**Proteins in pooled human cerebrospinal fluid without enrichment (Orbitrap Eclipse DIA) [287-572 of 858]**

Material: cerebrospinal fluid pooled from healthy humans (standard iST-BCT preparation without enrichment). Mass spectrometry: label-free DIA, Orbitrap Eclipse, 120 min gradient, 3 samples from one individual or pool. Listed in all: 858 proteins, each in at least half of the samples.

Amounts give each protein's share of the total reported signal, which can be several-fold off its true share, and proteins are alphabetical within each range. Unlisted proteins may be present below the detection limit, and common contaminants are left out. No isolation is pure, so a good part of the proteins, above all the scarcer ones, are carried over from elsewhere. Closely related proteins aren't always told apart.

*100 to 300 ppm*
ADGRL3; annotated in: cell membrane and postsynaptic cell membrane
AGA; annotated in: lysosome
APCS; annotated in: secreted
ART3; annotated in: cell membrane
CAMK2A; annotated in: synapse and postsynaptic density
CCN3; annotated in: secreted and cytoplasm
CD9; annotated in: cell membrane and membrane
CDH15; annotated in: cell membrane
CDH5; annotated in: cell junction and adherens junction
CDH6; annotated in: cell membrane
CLSTN3; annotated in: postsynaptic cell membrane and endoplasmic reticulum
CNTN4; annotated in: cell membrane and secreted
CNTNAP4; annotated in: presynaptic cell membrane
COL18A1; annotated in: secreted and extracellular space
COL1A2; annotated in: secreted and extracellular space
CPB2; annotated in: secreted
CSF1; annotated in: cell membrane and secreted
CTSB; annotated in: lysosome and melanosome
DNASE2; annotated in: lysosome
EFCAB14
ENDOD1; annotated in: secreted
ENPP5; annotated in: secreted and membrane
F10; annotated in: secreted
FAM20C; annotated in: Golgi and secreted
FGFR2; annotated in: cell membrane and Golgi
GAS6; annotated in: secreted
GOLM1; annotated in: Golgi
GPR37; annotated in: cell projection and dendrite
H1-5; annotated in: nucleus and chromosome
HEXB; annotated in: lysosome and cytoplasmic vesicle
HRG; annotated in: secreted
HSPA5; annotated in: endoplasmic reticulum and melanosome
HYOU1; annotated in: endoplasmic reticulum
IDS; annotated in: lysosome
IGKV1D-13/IGKV1-13; annotated in: secreted and cell membrane
IGKV4-1; annotated in: secreted and cell membrane
IGLV3-10; annotated in: secreted and cell membrane
LCAT; annotated in: secreted
MANSC1; annotated in: membrane
NID1; annotated in: secreted and extracellular space
NPPC; annotated in: secreted
PCDH1; annotated in: cell junction and cell membrane
PCDH9; annotated in: cell membrane
PGAM1
PPIB; annotated in: virion and endoplasmic reticulum
PRCP; annotated in: lysosome
PTPRD; annotated in: membrane
PTPRN2; annotated in: cytoplasmic vesicle and secretory vesicle membrane
RNASE6; annotated in: secreted and lysosome
SDF4; annotated in: Golgi and cytoplasm
SEMA6D; annotated in: cell membrane and cytoplasm
SPOCK3; annotated in: secreted and extracellular space
SPON1; annotated in: secreted and extracellular space
ST6GAL2; annotated in: Golgi
TIMP2; annotated in: secreted
VCAM1; annotated in: cell membrane and secreted
VSIG4; annotated in: membrane

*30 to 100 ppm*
ABHD14A; annotated in: cytoplasm and membrane
ACTA2/ACTG2; annotated in: cytoplasm and cytoskeleton
ADAM10; annotated in: cell membrane and Golgi
ADAM11; annotated in: presynaptic cell membrane and perikaryon
ADAM22; annotated in: cell membrane and cell projection
ADAMTS4; annotated in: secreted and extracellular space
ADM; annotated in: secreted
AEBP1; annotated in: secreted and cytoplasm
AP2B1; annotated in: cell membrane and membrane
ARSA; annotated in: endoplasmic reticulum and lysosome
ASAH1; annotated in: lysosome and secreted
ATP1B1; annotated in: cell membrane and apical cell membrane
ATP6AP2; annotated in: endoplasmic reticulum and lysosome
B3GALNT1; annotated in: Golgi
B3GNT2; annotated in: Golgi
BASP1; annotated in: cell membrane and cell projection
BCAM; annotated in: cell membrane
BCHE; annotated in: secreted
BGN; annotated in: secreted and extracellular space
BSG; annotated in: melanosome and cell membrane
C1QC; annotated in: secreted and cell surface
C1QTNF5; annotated in: secreted
C1RL; annotated in: secreted
C5; annotated in: secreted and target cell membrane
C6; annotated in: secreted and target cell membrane
C8G; annotated in: secreted and target cell membrane
CA4; annotated in: cell membrane
CACHD1; annotated in: membrane
CACNA2D3; annotated in: membrane
CALB1
CBLN1; annotated in: secreted and postsynaptic cell membrane
CBLN3; annotated in: endoplasmic reticulum and Golgi
CBLN4; annotated in: secreted and synapse
CD109; annotated in: cell membrane
CD44; annotated in: cell membrane and cell projection
CDH1; annotated in: cell junction and adherens junction
CDH10; annotated in: cell membrane
CDH11; annotated in: cell membrane
CDH8; annotated in: cell membrane
CFD; annotated in: secreted
CFHR2/CFHR1; annotated in: secreted
CFL1; annotated in: nucleus and cytoplasm
CHIT1; annotated in: secreted and lysosome
CLEC11A; annotated in: cytoplasm and secreted
CLIC4; annotated in: cytoplasm and cytoskeleton
CLN5; annotated in: lysosome and membrane
CNTN3; annotated in: cell membrane
CNTN6; annotated in: cell membrane
CNTNAP2; annotated in: membrane and cell projection
COL15A1; annotated in: secreted and extracellular space
COL3A1; annotated in: secreted and extracellular space
COL6A3; annotated in: secreted and extracellular space
CPVL
CSTB; annotated in: cytoplasm and nucleus
CTBS; annotated in: lysosome
CTSF; annotated in: lysosome
CTSS; annotated in: lysosome and secreted
DBI; annotated in: endoplasmic reticulum and Golgi
DDAH1
DPP6; annotated in: cell membrane
DPP7; annotated in: lysosome and cytoplasmic vesicle
DSC2; annotated in: cell membrane and cell junction
ECM2; annotated in: secreted and extracellular space
ENPP6; annotated in: cell membrane
ERAP1; annotated in: endoplasmic reticulum
ESD; annotated in: cytoplasm and cytoplasmic vesicle
F9; annotated in: secreted
FBLN2; annotated in: secreted and extracellular space
FETUB; annotated in: secreted
FSTL5; annotated in: secreted
FTH1; annotated in: cytoplasm and lysosome
FUCA1; annotated in: lysosome
FUCA2; annotated in: secreted
FUT11; annotated in: endoplasmic reticulum
GAPDH; annotated in: cytoplasm and cytosol
GDI1; annotated in: cytoplasm and Golgi
GGH; annotated in: secreted and extracellular space
GLOD4; annotated in: mitochondrion
GPC1; annotated in: cell membrane and endosome
GPLD1; annotated in: secreted
GPNMB; annotated in: cell membrane and melanosome membrane
GRIA4; annotated in: cell membrane and postsynaptic cell membrane
GSR; annotated in: mitochondrion and cytoplasm
GSTO1; annotated in: cytoplasm and cytosol
GSTP1; annotated in: cytoplasm and mitochondrion
H1-4/H1-3/H1-2; annotated in: nucleus and chromosome
H2BC12/H2BC12L/H2BC5/…; annotated in: nucleus and chromosome
H4C1; annotated in: nucleus and chromosome
HEG1; annotated in: cell membrane and cell junction
HEXA; annotated in: lysosome
HS6ST3; annotated in: membrane
HSP90AA1; annotated in: nucleus and cytoplasm
HSP90B1; annotated in: endoplasmic reticulum and sarcoplasmic reticulum lumen
HSPA13; annotated in: microsome and endoplasmic reticulum
HSPA1A/HSPA1B; annotated in: cytoplasm and nucleus
HSPA2; annotated in: cytoplasm and cytoskeleton
HSPA8; annotated in: cytoplasm and melanosome
HSPE1; annotated in: mitochondrion
HTRA1; annotated in: cell membrane and secreted
IGHV3-30/IGHV3-30-3/IGHV3-30-5; annotated in: secreted and cell membrane
IGHV3-49; annotated in: secreted and cell membrane
IGHV3-73; annotated in: secreted and cell membrane
IGLL1; annotated in: endoplasmic reticulum and secreted
IGLON5; annotated in: secreted
IGLV7-46; annotated in: secreted and cell membrane
IGSF21; annotated in: postsynaptic cell membrane
IL1RAP; annotated in: cell membrane and secreted
IMPA1; annotated in: cytoplasm
JCHAIN; annotated in: secreted
KIAA1549L; annotated in: membrane
KIT; annotated in: cell membrane and cytoplasm
LAMA2; annotated in: secreted and extracellular space
LAMB1; annotated in: secreted and extracellular space
LAMC1; annotated in: secreted and extracellular space
LAMP1; annotated in: lysosome and endosome membrane
LDHA; annotated in: cytoplasm
LGALS1; annotated in: secreted and extracellular space
LINGO1; annotated in: cell membrane
LIPA; annotated in: lysosome
LMAN1; annotated in: endoplasmic reticulum and Golgi
LRP11; annotated in: membrane
LTBP1; annotated in: secreted and extracellular space
LTBP2; annotated in: secreted and extracellular space
LTBP4; annotated in: secreted and extracellular space
MAN1C1; annotated in: Golgi
MAN2A2; annotated in: Golgi
MANBA; annotated in: lysosome
MARCKS; annotated in: cell membrane and cytoplasm
MEGF9; annotated in: membrane
MFGE8; annotated in: membrane and secreted
MGAT1; annotated in: Golgi and cytoplasm
MGP; annotated in: secreted
MINPP1; annotated in: endoplasmic reticulum and secreted
MLEC; annotated in: endoplasmic reticulum
MMP14; annotated in: cell membrane and melanosome
MMP17; annotated in: cell membrane and secreted
MMRN2; annotated in: secreted and extracellular space
MOG; annotated in: cell membrane
MPO; annotated in: lysosome
MRC1; annotated in: endosome membrane and cell membrane
MSLN; annotated in: cell membrane and Golgi
MXRA8; annotated in: cell membrane and cell junction
NAGA; annotated in: lysosome
NAGLU; annotated in: lysosome
NAXE; annotated in: mitochondrion and secreted
NDRG4; annotated in: cytoplasm and cytosol
NECTIN1; annotated in: cell membrane and cell junction
NLGN2; annotated in: cell membrane and postsynaptic cell membrane
NOTCH2; annotated in: cell membrane and nucleus
NPTX2; annotated in: secreted
NQO2; annotated in: cytoplasm
NRP1; annotated in: secreted and mitochondrion
OAF
OLFM1; annotated in: secreted and synapse
PARK7; annotated in: cell membrane and cytoplasm
PCDH10; annotated in: cell membrane
PCDH7; annotated in: cell membrane
PCDHAC2; annotated in: cell membrane
PCDHGC5; annotated in: cell membrane
PCMT1; annotated in: cytoplasm and cytosol
PDIA3; annotated in: endoplasmic reticulum and melanosome
PDYN; annotated in: secreted
PENK; annotated in: cytoplasmic vesicle and secretory vesicle
PGK1; annotated in: cytoplasm and cytosol
PGRMC1; annotated in: microsome membrane and smooth endoplasmic reticulum membrane
PLD4; annotated in: endoplasmic reticulum and Golgi
PLOD1; annotated in: rough endoplasmic reticulum membrane
PLXDC1; annotated in: secreted and cell membrane
PLXNB2; annotated in: cell membrane
PODXL2; annotated in: membrane
POMGNT1; annotated in: Golgi
PON3; annotated in: secreted and extracellular space
PRAP1; annotated in: secreted and endoplasmic reticulum
PRDX2; annotated in: cytoplasm
PRSS23; annotated in: secreted
PTPRF; annotated in: membrane
PTPRN; annotated in: membrane and cytoplasmic vesicle
PVALB
PVR; annotated in: cell membrane and secreted
QSOX1; annotated in: Golgi and secreted
RBP4; annotated in: secreted
RCN1; annotated in: endoplasmic reticulum
RGMB; annotated in: cell membrane and membrane raft
RIDA; annotated in: cytoplasm and nucleus
RNF13; annotated in: endoplasmic reticulum and late endosome membrane
ROBO1; annotated in: cell membrane and cell projection
RTN4R; annotated in: cell membrane and membrane raft
RTN4RL2; annotated in: cell membrane and membrane raft
SELENOF; annotated in: endoplasmic reticulum
SEMA3G; annotated in: secreted
SERPINA5; annotated in: secreted and extracellular space
SERPINB6; annotated in: cytoplasm
SEZ6L2; annotated in: cell membrane and endoplasmic reticulum
SGCE; annotated in: cell membrane and sarcolemma
SHBG; annotated in: secreted
SIGLEC14; annotated in: cell membrane
SKIC2; annotated in: nucleus and cytoplasm
SLC3A2; annotated in: apical cell membrane and cell membrane
SLITRK4; annotated in: membrane and cell membrane
SNCG; annotated in: cytoplasm and perinuclear region
SORL1; annotated in: Golgi and endosome membrane
SORT1; annotated in: Golgi and endosome membrane
SPINT1; annotated in: secreted and cytoplasm
STX12; annotated in: endosome membrane and Golgi
SUSD5; annotated in: membrane
TAGLN; annotated in: cytoplasm
TALDO1; annotated in: nucleus and cytoplasm
TCN2; annotated in: secreted
TGFBR3; annotated in: cell membrane and secreted
THBS1; annotated in: secreted and cell surface
THBS2
TIMP4; annotated in: secreted
TMEM132A; annotated in: Golgi and endoplasmic reticulum
TMSB4X; annotated in: cytoplasm and cytoskeleton
TNFRSF21; annotated in: cell membrane
TNR; annotated in: secreted and extracellular space
TNXB; annotated in: secreted and extracellular space
TPM2; annotated in: cytoplasm and cytoskeleton
TPP1; annotated in: lysosome and melanosome
TUBA1B/TUBA1C; annotated in: cytoplasm and cytoskeleton
VCAN; annotated in: secreted and extracellular space
VIM; annotated in: cytoplasm and cytoskeleton
VWC2; annotated in: secreted and extracellular space
VWF; annotated in: secreted and extracellular space
WBP2; annotated in: cytoplasm and nucleus
YWHAB; annotated in: cytoplasm and melanosome
YWHAE; annotated in: nucleus and cytoplasm
YWHAG; annotated in: cytoplasm and cytosol
YWHAZ; annotated in: cytoplasm and melanosome